Title: Proteins of human aqueous humor from eyes with age-related cataract

Aqueous humor is the clear fluid that fills the front chamber of the eye, made by the ciliary body and drained through the trabecular meshwork. Samples were taken from patients with age-related cataract at the time of surgery, a group often used as the non-glaucoma comparison in aqueous humor studies. The fluid was digested with trypsin and analysed by label-free shotgun mass spectrometry.

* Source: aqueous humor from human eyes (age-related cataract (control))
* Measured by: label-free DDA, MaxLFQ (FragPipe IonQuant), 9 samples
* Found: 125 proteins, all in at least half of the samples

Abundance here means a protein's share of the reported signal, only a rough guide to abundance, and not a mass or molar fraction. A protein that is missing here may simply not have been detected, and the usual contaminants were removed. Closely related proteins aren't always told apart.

Gene name	Protein	Amount (%)	Found in
ALB	Albumin	67	9/9
TF	Serotransferrin	11	9/9
PTGDS	Prostaglandin-H2 D-isomerase	5.7	9/9
IGHG1	Immunoglobulin heavy constant gamma 1	1.9	9/9
SERPINF1	Pigment epithelium-derived factor	1.5	9/9
IGKC	Immunoglobulin kappa constant	1.5	9/9
CLU	Clusterin	1.1	9/9
HPX	Hemopexin	1	9/9
TTR	Transthyretin	0.94	9/9
GC	Vitamin D-binding protein	0.51	9/9
CST3	Cystatin-C	0.44	9/9
IGLL5	Immunoglobulin lambda-like polypeptide 5	0.41	9/9
SERPINA1	Alpha-1-antitrypsin	0.39	9/9
GPX3	Glutathione peroxidase 3	0.36	9/9
IGHG2	Immunoglobulin heavy constant gamma 2	0.35	9/9
ORM1	Alpha-1-acid glycoprotein 1	0.35	9/9
RBP3	Retinol-binding protein 3	0.25	9/9
CP	Ceruloplasmin	0.23	9/9
IGHG3	Immunoglobulin heavy constant gamma 3	0.22	9/9
IGHG4	Immunoglobulin heavy constant gamma 4	0.21	9/9
AHSG	Alpha-2-HS-glycoprotein	0.21	9/9
C4B	Complement C4-B	0.17	9/9
EFEMP1	EGF-containing fibulin-like extracellular matrix protein 1	0.17	9/9
SPP1	Osteopontin	0.17	9/9
IGHA1	Immunoglobulin heavy constant alpha 1	0.16	9/9
APOA1	Apolipoprotein A-I	0.15	9/9
ORM2	Alpha-1-acid glycoprotein 2	0.15	9/9
HBB	Hemoglobin subunit beta	0.14	7/9
OPTC	Opticin	0.14	9/9
APOA2	Apolipoprotein A-II	0.12	9/9
DKK3	Dickkopf-related protein 3	0.12	9/9
GSN	Gelsolin	0.11	9/9
IGLC2	Immunoglobulin lambda constant 2	0.092	9/9
C3	Complement C3	0.087	9/9
SERPINA3	Alpha-1-antichymotrypsin	0.085	9/9
B2M	Beta-2-microglobulin	0.082	9/9
APOH	Beta-2-glycoprotein 1	0.078	9/9
RNASE1	Ribonuclease pancreatic	0.075	9/9
APOE	Apolipoprotein E	0.071	9/9
A2M	Alpha-2-macroglobulin	0.068	9/9
HBA1	Hemoglobin subunit alpha	0.065	7/9
LYZ	Lysozyme C	0.06	9/9
CFB	Complement factor B	0.06	9/9
IGFBP6	Insulin-like growth factor-binding protein 6	0.055	9/9
APOD	Apolipoprotein D	0.054	9/9
HP	Haptoglobin	0.053	7/9
IGFBP7	Insulin-like growth factor-binding protein 7	0.053	9/9
SERPING1	Plasma protease C1 inhibitor	0.051	9/9
A1BG	Alpha-1B-glycoprotein	0.051	9/9
C4A	Complement C4-A	0.051	9/9
KNG1	Kininogen-1	0.047	9/9
NPC2	NPC intracellular cholesterol transporter 2	0.047	9/9
CLSTN1	Calsyntenin-1	0.045	9/9
PLG	Plasminogen	0.043	9/9
WIF1	Wnt inhibitory factor 1	0.042	8/9
ENPP2	Autotaxin	0.039	9/9
CRYGS	Gamma-crystallin S	0.038	7/9
IGKV2-40	Immunoglobulin kappa variable 2-40	0.037	8/9
APLP2	Amyloid beta precursor like protein 2	0.036	9/9
LTBP2	Latent-transforming growth factor beta-binding protein 2	0.035	8/9
B4GAT1	Beta-1,4-glucuronyltransferase 1	0.034	8/9
SERPINC1	Antithrombin-III	0.033	9/9
HRG	Histidine-rich glycoprotein	0.031	9/9
ITM2B	Integral membrane protein 2B	0.03	8/9
CHI3L1	Chitinase-3-like protein 1	0.028	9/9
VTN	Vitronectin	0.028	7/9
IGKV3-7	Probable non-functional immunoglobulin kappa variable 3-7	0.027	8/9
CPE	Carboxypeptidase E	0.026	8/9
CFI	Complement factor I	0.025	8/9
AZGP1	Zinc-alpha-2-glycoprotein	0.025	7/9
AMBP	Protein AMBP	0.024	8/9
LRG1	Leucine-rich alpha-2-glycoprotein	0.023	9/9
F2	Prothrombin	0.023	9/9
ENO1	Alpha-enolase	0.022	8/9
AGT	Angiotensinogen	0.02	8/9
CTSD	Cathepsin D	0.02	8/9
TGFBI	Transforming growth factor-beta-induced protein ig-h3	0.02	8/9
RTBDN	Retbindin	0.02	7/9
CUTA	Protein CutA	0.019	8/9
MYOC	Myocilin	0.017	6/9
AFM	Afamin	0.017	8/9
CHRDL1	Chordin-like protein 1	0.016	8/9
SPON1	Spondin-1	0.015	5/9
C9	Complement component C9	0.014	7/9
SERPINF2	Alpha-2-antiplasmin	0.014	6/9
SPOCK1	Testican-1	0.014	9/9
CFD	Complement factor D	0.014	7/9
CPAMD8	C3 and PZP-like alpha-2-macroglobulin domain-containing protein 8	0.013	8/9
RBP4	Retinol-binding protein 4	0.013	6/9
CLEC3B	Tetranectin	0.012	8/9
SOD1	Superoxide dismutase [Cu-Zn]	0.012	8/9
CFH	Complement factor H	0.012	7/9
CRTAC1	Cartilage acidic protein 1	0.012	7/9
PSAP	Prosaposin	0.011	7/9
SPARCL1	SPARC-like protein 1	0.011	6/9
SCG2	Secretogranin-2	0.011	6/9
FRZB	Secreted frizzled-related protein 3	0.011	6/9
IGKV3-20	Immunoglobulin kappa variable 3-20	0.0096	5/9
LUM	Lumican	0.0095	7/9
ALDH3A1	Aldehyde dehydrogenase, dimeric NADP-preferring	0.0092	6/9
FGA	Fibrinogen alpha chain	0.009	5/9
BTD	Biotinidase	0.0085	6/9
TIMP2	Metalloproteinase inhibitor 2	0.0083	5/9
RARRES2	Retinoic acid receptor responder protein 2	0.0082	7/9
LGALS3BP	Galectin-3-binding protein	0.0079	7/9
SEMA7A	Semaphorin-7A	0.0078	7/9
FSTL1	Follistatin-related protein 1	0.0076	6/9
MFAP4	Microfibril-associated glycoprotein 4	0.0075	5/9
IGHV3-7	Immunoglobulin heavy variable 3-7	0.0074	5/9
ACTB	Actin, cytoplasmic 1	0.0071	7/9
PGLYRP2	N-acetylmuramoyl-L-alanine amidase	0.0068	6/9
CRYBB2	Beta-crystallin B2	0.0068	5/9
FABP5	Fatty acid-binding protein 5	0.0066	5/9
APLP1	Amyloid beta precursor like protein 1	0.0065	6/9
SERPINA6	Corticosteroid-binding globulin	0.0059	5/9
C1S	Complement C1s subcomponent	0.0056	5/9
ITIH1	Inter-alpha-trypsin inhibitor heavy chain H1	0.0054	5/9
APP	Amyloid-beta precursor protein	0.0051	5/9
C8A	Complement component C8 alpha chain	0.0051	5/9
VGF	Neurosecretory protein VGF	0.005	6/9
C1R	Complement C1r subcomponent	0.0042	5/9
ITIH4	Inter-alpha-trypsin inhibitor heavy chain H4	0.0042	5/9
ITIH2	Inter-alpha-trypsin inhibitor heavy chain H2	0.004	5/9
F12	Coagulation factor XII	0.0036	5/9
NCAM1	Neural cell adhesion molecule 1	0.0032	5/9

The fluid is dominated by proteins that leak from plasma, such as albumin, transferrin, immunoglobulins and apolipoproteins. Alongside them are proteins made locally in the eye, including prostaglandin-H2 D-isomerase, pigment epithelium-derived factor, opticin, cystatin-C and retinol-binding protein 3. The small amounts of hemoglobin may come from traces of blood picked up during sampling.